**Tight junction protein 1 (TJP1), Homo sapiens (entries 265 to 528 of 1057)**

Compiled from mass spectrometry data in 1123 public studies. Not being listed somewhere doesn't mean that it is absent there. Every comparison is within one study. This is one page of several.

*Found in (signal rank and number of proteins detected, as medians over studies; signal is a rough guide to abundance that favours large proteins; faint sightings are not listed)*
  exocrine pancreas: #1200 of 5800 (2 studies, 1100 to 1300)
  HK-2 cells (Homo sapiens with Severe acute respiratory syndrome coronavirus 2): #1000 of 4300 (1 study)
  pancreatic cancer cells: #1200 of 6300 (3 studies, 500 to 2100)
  HUVEC-CS cells: #1200 of 5900 (1 study)
  trophoblast stem cells: #1100 of 5200 (2 studies, 260 to 2000)
  HCT-15 cells: #1200 of 5900 (2 studies, 1100 to 1400)
  SW620 cells: #1300 of 6500 (5 studies, 950 to 2500)
  bone marrow stromal stem cells: #960 of 3700 (1 study)
  KGN cells: #1000 of 4100 (3 studies, 540 to 1600)
  synovial fibroblasts: #1000 of 4100 (2 studies, 970 to 1100)
  craniopharyngioma: #950 of 3600 (1 study)
  HMC3 cells: #1400 of 8100 (2 studies, 1400 to 1500)
  SUIT-2 cells: #760 of 2300 (2 studies)
  colon goblet cells: #1300 of 6800 (1 study)
  lung: #880 of 3100 (11 studies, middle half 370 to 1200)
  blood outgrowth endothelial cells: #1500 of 8300 (1 study)
  H1944 cells: #830 of 2700 (1 study)
  differentiated neural progenitor cells: #1200 of 5900 (1 study)
  MDA-MB-468 cells: #1300 of 6200 (4 studies, 810 to 1300)
  SK-OV-3 cells: #1000 of 3900 (5 studies, 290 to 1300)
  colon organoids: #1200 of 5400 (2 studies, 830 to 1500)
  H1688 cells: #750 of 2200 (1 study)
  vertebra: #1200 of 5700 (1 study)
  H226 cells: #910 of 3100 (1 study)
  SiHa cells (Homo sapiens with Human papillomavirus type 16): #1000 of 3900 (1 study)
  midbrain organoids: #1300 of 6300 (1 study)
  PC-3 cells: #1200 of 5800 (10 studies, middle half 820 to 2100)
  heart left ventricle: #910 of 3100 (5 studies, 410 to 1500)
  NBL-S cells: #1000 of 3900 (1 study)
  ovarian carcinoma: #1100 of 4400 (1 study)
  ACH-3P cells: #840 of 2600 (1 study)
  brainstem organoids: #900 of 3000 (1 study)
  HUVEC: #1300 of 6300 (6 studies, 650 to 1800)
  KM12 cells: #1200 of 5500 (2 studies, 920 to 1500)
  CHP-212 cells: #720 of 1900 (1 study)
  iPSC-derived podocytes: #970 of 3400 (1 study)
  A431 cells: #1500 of 7900 (3 studies, 780 to 1700)
  induced hepatocytes: #1300 of 5900 (1 study)
  lung tumor: #1200 of 4700 (5 studies, 710 to 2200)
  MIA PaCa-2 cells: #1300 of 6100 (9 studies, middle half 1200 to 2200)
  OVCAR-8 cells: #1300 of 6300 (2 studies, 610 to 2100)
  NCI-H292 cells: #1300 of 6000 (1 study)
  urinary bladder: #1100 of 4600 (1 study)
  NCI-H1650 cells: #980 of 3300 (1 study)
  ECRF24 cells: #980 of 3300 (1 study)
  iPSC-derived cardiomyocyte differentiation culture: #1100 of 4400 (1 study)
  HBEC3-KT cells: #1200 of 4600 (1 study)
  cardiac organoids: #1200 of 5200 (2 studies, 1100 to 1400)
  pleura: #1300 of 5500 (1 study)
  KYSE-270 cells: #1600 of 8300 (1 study)
  neural progenitor cells: #1300 of 5700 (5 studies, 1100 to 2100)
  keratinocytes: #1100 of 4100 (6 studies, 310 to 2400)
  right atrial appendage: #1100 of 3900 (1 study)
  stem cell-derived cardiomyocyte aggregates: #1100 of 4000 (1 study)
  transplanted colon organoids: #1200 of 4700 (1 study)
  Mast97 cells: #1700 of 8700 (1 study)
  SK-MEL-28 cells: #1800 of 11000 (1 study)
  SUM159PT cells: #1300 of 5600 (5 studies, 730 to 3500)
  esophageal epithelium: #890 of 2500 (1 study)
  HPNE cells: #1300 of 4900 (1 study)
  bone marrow mesenchymal progenitor cells: #1000 of 3500 (1 study)
  foreskin fibroblasts: #980 of 3000 (3 studies, 520 to 1800)
  cortical organoids: #1200 of 4900 (4 studies, 520 to 1800)
  left ventricle myocardium: #950 of 2800 (1 study)
  U-87 MG cells: #1300 of 5200 (4 studies, 840 to 2000)
  MCF-7 cells: #1300 of 5400 (25 studies, middle half 920 to 2700)
  CaOV3 cells: #1300 of 5000 (1 study)
  left ventricle: #1300 of 5000 (5 studies, 780 to 2000)
  TT cells: #1600 of 8100 (1 study)
  bladder cancer cell lines: #1300 of 4900 (1 study)
  T47D cells: #1400 of 5700 (4 studies, 430 to 2800)
  Capan-2 cells: #900 of 2400 (3 studies, 740 to 1000)
  podocytes: #940 of 2700 (2 studies, 740 to 1100)
  MDA-MB-231-LM2 cells: #1400 of 5600 (1 study)
  oral squamous cell carcinoma: #1200 of 4600 (1 study)
  JHOC-5 cells: #1500 of 6900 (2 studies, 820 to 2200)
  alveolar type 2 epithelial cells: #930 of 2600 (1 study)
  NLF cells: #1100 of 3600 (1 study)
  hepatic stellate cells: #1500 of 6400 (1 study)
  prostate: #1300 of 4700 (2 studies, 780 to 1700)
  NT2 cells: #1500 of 6100 (2 studies, 1200 to 1700)
  pancreatic stellate cells: #1200 of 4200 (1 study)
  iPSC-derived neurons: #1500 of 6800 (6 studies, 1100 to 3200)
  A375 cells: #1500 of 6000 (13 studies, middle half 880 to 2800)
  coronary artery endothelial cells: #1200 of 3900 (4 studies, 210 to 1700)
  HFE cells: #770 of 1700 (1 study)
  H4 cells: #1300 of 5100 (1 study)
  Ishikawa cells: #1400 of 5400 (2 studies, 380 to 2400)
  MDA-MB-231 cells: #1300 of 4600 (36 studies, middle half 830 to 1800)
  HCA2 fibroblasts: #840 of 2000 (1 study)
  COR-L24 cells: #1800 of 8500 (1 study)
  neural stem cells: #1700 of 8400 (2 studies, 1400 to 2100)
  HAP1 cells: #1600 of 7000 (12 studies, middle half 800 to 2200)
  bone marrow mesenchymal stromal cells: #1300 of 4800 (2 studies, 910 to 1700)
  high-grade glioma: #1100 of 3500 (2 studies, 890 to 1300)
  neural stem cell spheroids: #980 of 2600 (1 study)
  colon submucosa/wall: #1100 of 3000 (1 study)
  HFE145 cells: #940 of 2400 (1 study)
  293T cells: #1400 of 5400 (2 studies, 780 to 2100)
  fibroblasts (Homo sapiens with human cytomegalovirus): #1600 of 6600 (1 study)
  HCC38 cells: #600 of 960 (1 study)
  OE33 cells: #1300 of 4600 (2 studies, 680 to 2000)
  thyroid: #860 of 1900 (1 study)
  motor cortex: #1100 of 3000 (1 study)
  adrenal gland: #1600 of 6900 (2 studies, 1100 to 2200)
  HT-29 cells: #1700 of 7100 (6 studies, 170 to 2300)
  thyroid gland: #1300 of 4100 (2 studies, 1000 to 1500)
  UM-UC-3 cells: #1300 of 4100 (2 studies, 1200 to 1300)
  brainstem: #1300 of 4000 (1 study)
  cerebral organoids: #1500 of 5700 (8 studies, middle half 1200 to 1600)
  skull: #1300 of 4200 (2 studies, 780 to 1800)
  HFF-1 cells (Homo sapiens with Monkeypox virus): #1100 of 3000 (1 study)
  HBLAK cells: #990 of 2400 (1 study)
  C-28/I2 cells: #1200 of 3800 (1 study)
  subcutaneous adipose tissue: #1300 of 3900 (3 studies, 1000 to 2100)
  brain: #1400 of 5100 (3 studies, 630 to 1600)
  colon cancer cells: #1600 of 6100 (1 study)
  honeycomb cyst airway: #1200 of 3500 (1 study)
  Huh1 cells: #1600 of 5900 (2 studies, 780 to 2300)
  iPSC-derived astrocytes: #1700 of 6800 (4 studies, 1100 to 2600)
  HFFF2 cells (Homo sapiens with Human betaherpesvirus 5): #1700 of 6800 (1 study)
  iPSC-derived endothelial cells: #1700 of 6700 (1 study)
  exocrine pancreas parenchyma: #1000 of 2500 (1 study)
  WM239A cells: #1700 of 7200 (1 study)
  mitral valve: #1100 of 3000 (1 study)
  olfactory mucosa: #1200 of 3300 (1 study)
  AGS cells: #1500 of 5300 (3 studies, 1000 to 2200)
  olfactory bulb: #1100 of 3000 (2 studies, 1100 to 1200)
  SK-BR-3 cells: #1600 of 5700 (2 studies, 1500 to 1600)
  dermis: #1000 of 2500 (2 studies, 990 to 1100)
  T-REx-293 cells: #1800 of 7100 (2 studies, 1300 to 2200)
  hCMEC/D3 cells: #1500 of 5500 (2 studies, 1300 to 1800)
  breast: #1600 of 5900 (3 studies, 1300 to 2200)
  anterior lens capsule: #1500 of 5500 (1 study)
  NCI-H929 cells: #1900 of 8500 (1 study)
  cardiac fibroblasts: #1200 of 3200 (2 studies)
  skin: #1300 of 3600 (8 studies, middle half 650 to 1700)
  coronary artery smooth muscle cells: #1300 of 3600 (2 studies, 1100 to 1500)
  low-grade serous ovarian cancer cells: #1200 of 3400 (1 study)
  hippocampal graft (Homo sapiens with Mus musculus): #1800 of 7600 (1 study)
  colon: #1400 of 4400 (5 studies, 590 to 2500)
  Huh7 cells: #1800 of 7300 (10 studies, middle half 810 to 2000)
  HepG2 cells: #1700 of 6200 (19 studies, middle half 1200 to 2500)
  CHME3 cells: #1300 of 3800 (1 study)
  pancreas: #1600 of 5400 (4 studies, 400 to 1800)
  kidney: #1300 of 3600 (6 studies, 560 to 1700)
  NCI-H2030 cells: #1600 of 5600 (2 studies, 1300 to 1900)
  interventricular septum: #1600 of 5400 (1 study)
  small airway: #1100 of 2600 (1 study)
  MCF10A cells: #1500 of 4500 (10 studies, middle half 1100 to 1700)
  MNT-1 cells: #1700 of 5800 (2 studies, 1400 to 1900)
  cancer cell lines: #1800 of 6900 (2 studies, 650 to 3000)
  HGEK-16 gingival keratinocytes: #1200 of 3100 (1 study)
  visceral adipose tissue: #1000 of 2300 (3 studies, 990 to 1200)
  OV81.2 cells: #1900 of 7200 (1 study)
  melanoma: #1900 of 7400 (2 studies, 680 to 3100)
  white matter: #1300 of 3600 (3 studies, 760 to 1500)
  A673 cells: #1700 of 5900 (2 studies, 1000 to 2400)
  SH-SY5Y cells: #1900 of 7500 (12 studies, middle half 1300 to 2000)
  SK-N-SH cells (Homo sapiens with West Nile virus): #1300 of 3200 (1 study)
  DAOY cells: #1700 of 5900 (2 studies, 1700 to 1800)
  fibroblastic foci: #1200 of 2700 (1 study)
  cerebral cortex: #1700 of 5500 (4 studies, 1100 to 2500)
  H1299 cells: #1900 of 7300 (3 studies, 940 to 2500)
  mammary epithelial and breast cancer cell lines: #1500 of 4300 (1 study)
  1411H cells: #1000 of 2100 (1 study)
  metastatic tumor: #1000 of 2100 (1 study)
  hepatocytes: #1400 of 4100 (5 studies, 1100 to 1900)
  HGEK-16 gingival keratinocytes (Homo sapiens with Aggregatibacter aphrophilus with Aggregatibacter actinomycetemcomitans): #1300 of 3300 (1 study)
  epidermis of skin equivalent: #1400 of 3700 (1 study)
  SK-N-SH cells (Homo sapiens with Japanese encephalitis virus): #1300 of 3200 (1 study)
  epithelial cells: #1200 of 2900 (1 study)
  urothelial tumor cells: #1400 of 3700 (1 study)
  HK-2 cells: #1600 of 4600 (2 studies, 1300 to 1800)
  2102Ep cells: #1300 of 3200 (1 study)
  MD55A3 cells: #2000 of 7700 (1 study)
  NIH:OVCAR-3 cells: #1600 of 4900 (1 study)
  KURAMOCHI cells: #1600 of 5100 (1 study)
  prostate cancer organoids: #1900 of 7100 (1 study)
  olfactory neuroepithelial cells: #1300 of 2900 (1 study)
  Caki-1 cells: #1200 of 2800 (2 studies, 920 to 1500)
  K562 cells: #1800 of 6100 (21 studies, middle half 1400 to 2500)
  MAST109 cells: #2200 of 8700 (1 study)
  U251 cells: #1700 of 5400 (3 studies, 1200 to 2300)
  limbal epithelial stem cells: #1500 of 4100 (1 study)
  choroid plexus organoids: #1900 of 6300 (1 study)
  meninges: #1300 of 2800 (2 studies, 1100 to 1400)
  stem cell-derived islets: #1600 of 4700 (1 study)
  HGEK-16 gingival keratinocytes (Homo sapiens with Aggregatibacter actinomycetemcomitans): #1400 of 3300 (1 study)
  skin fibroblasts: #1500 of 3900 (8 studies, middle half 930 to 1800)
  myotubes: #1400 of 3500 (2 studies, 1100 to 1800)
  HEK293 cells: #1900 of 6200 (42 studies, middle half 1300 to 2700)
  thoracic aorta: #2000 of 6800 (1 study)
  MKN cells: #1100 of 2200 (1 study)
  ileum: #1400 of 3500 (1 study)
  induced neurons: #1900 of 5900 (5 studies, 1100 to 2000)
  Hs 766T cells: #1200 of 2400 (2 studies, 940 to 1400)
  prostate cancer cells: #2200 of 8400 (2 studies, 2100 to 2400)
  pluripotent stem cells: #1800 of 5600 (1 study)
  OV231 cells: #2100 of 7200 (1 study)
  substantia nigra: #1700 of 5000 (2 studies, 1600 to 1900)
  AC16 cells: #2000 of 6500 (2 studies, 1800 to 2200)
  Calu-3 cells: #2100 of 7400 (2 studies, 680 to 3600)
  lung airway cells: #950 of 1500 (1 study)
  bile duct: #1700 of 4600 (1 study)
  liver: #1700 of 4800 (18 studies, middle half 1400 to 2100)
  SK-MEL-147 cells: #2200 of 8000 (1 study)
  SK-N-SH cells: #1400 of 3300 (1 study)
  RD cells: #2200 of 7700 (2 studies, 2000 to 2400)
  telencephalic organoids: #1900 of 5900 (1 study)
  786-O cells: #1200 of 2200 (1 study)
  BLM cells: #2200 of 7700 (1 study)
  SW1463 cells: #2300 of 8600 (1 study)
  NUGC cells: #1200 of 2200 (1 study)
  LN-18 cells: #1200 of 2300 (1 study)
  HGEK-16 gingival keratinocytes (Homo sapiens with Aggregatibacter aphrophilus): #1500 of 3300 (1 study)
  Panc-1 cells: #1900 of 5600 (8 studies, middle half 1200 to 2800)
  HepAD38 cells: #1700 of 4400 (1 study)
  HSC-6 cells: #1500 of 3200 (1 study)
  intestinal organoid monolayers (Homo sapiens with microbial community): #2100 of 6300 (1 study)
  MelJuSo cells: #1800 of 5000 (2 studies, 1700 to 2000)
  sputum: #1100 of 1900 (2 studies, 1100 to 1200)
  heart: #1700 of 4200 (3 studies, 440 to 1800)
  PANC-1 and stellate cell co-culture: #1200 of 2200 (1 study)
  differentiated neurons: #1500 of 3200 (1 study)
  A2780 cells: #2100 of 6100 (4 studies, 780 to 2200)
  HEK293T cells: #2000 of 5800 (35 studies, middle half 1400 to 2500)
  skin organoid epidermis: #2200 of 7100 (1 study)
  stratum corneum: #1600 of 3500 (1 study)
  dermal fibroblasts: #1900 of 5300 (10 studies, middle half 1400 to 2300)
  LM3 cells: #1900 of 5300 (1 study)
  patient-derived tumoroids: #2200 of 6600 (1 study)
  pancreatic ductal adenocarcinoma xenograft (Homo sapiens with Mus musculus): #1400 of 2800 (1 study)
  liver metastasis: #2300 of 7000 (1 study)
  iPSC-derived midbrain progenitor cells: #2200 of 6700 (1 study)
  cancer-associated fibroblasts: #2200 of 6700 (2 studies, 1100 to 3400)
  OKF6/TERT1 cells: #1800 of 4100 (1 study)
  HEK293T cells (Homo sapiens with Severe acute respiratory syndrome coronavirus 2): #2000 of 5200 (1 study)
  BT40 cells: #1900 of 4600 (1 study)
  RT-112 cells: #1400 of 2600 (2 studies, 980 to 1800)
  breast tumor: #1800 of 4400 (6 studies, 1300 to 2600)
  muscle-tendon tissue: #1500 of 3000 (1 study)
  LS174T cells: #1900 of 4700 (2 studies, 1100 to 2700)
  NB1 cells: #2500 of 8300 (2 studies, 1900 to 3100)
  NT2-D1 cells: #1900 of 4800 (1 study)
  cytotrophoblast progenitor cells: #1500 of 2900 (1 study)
  intestine: #1400 of 2600 (1 study)
  RMG-1 cells: #1400 of 2500 (1 study)
  LN-229 cells: #1500 of 2900 (1 study)
  urine: #1300 of 2100 (2 studies, 1200 to 1400)
  PC-3 and PC-3M cells: #1400 of 2600 (1 study)
  neuroepithelial stem cells: #1600 of 3200 (1 study)
  MKN45 cells: #1400 of 2400 (1 study)
  paraganglioma: #1600 of 3500 (1 study)
  gingival fibroblasts (Homo sapiens with Human alphaherpesvirus 1): #2000 of 5200 (1 study)
  myocardium: #1500 of 2800 (1 study)
  LUHMES cells: #2000 of 4700 (2 studies, 1600 to 2300)
  HSMM-C3 cells: #1800 of 4100 (1 study)
  SF188 cells: #1500 of 2800 (1 study)
  diffuse intrinsic pontine glioma cells: #1600 of 3300 (1 study)
  WPMY-1 cells: #1600 of 3100 (1 study)
  SK-MEL-239 cells: #2000 of 4700 (1 study)
  ventricular zone: #1400 of 2600 (1 study)
  KM12SM cells: #2300 of 6700 (1 study)